**MAC1 – Metal-binding activator 1, Saccharomyces cerevisiae**

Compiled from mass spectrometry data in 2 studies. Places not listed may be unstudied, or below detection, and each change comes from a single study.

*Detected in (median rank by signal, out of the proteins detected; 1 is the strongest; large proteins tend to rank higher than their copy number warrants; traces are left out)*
cultured cells; rank 2500 of 4400 (1 study)

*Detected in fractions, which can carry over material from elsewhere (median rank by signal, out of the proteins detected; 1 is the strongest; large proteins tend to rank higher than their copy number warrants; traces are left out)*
cultured cells, chromatin; rank 1100 of 4000 (1 study)

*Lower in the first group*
Zeocin vs untreated, in wild-type cells [chromatin fraction of alpha-factor G1-arrested Saccharomyces cerevisiae cells]: 3× (n=3)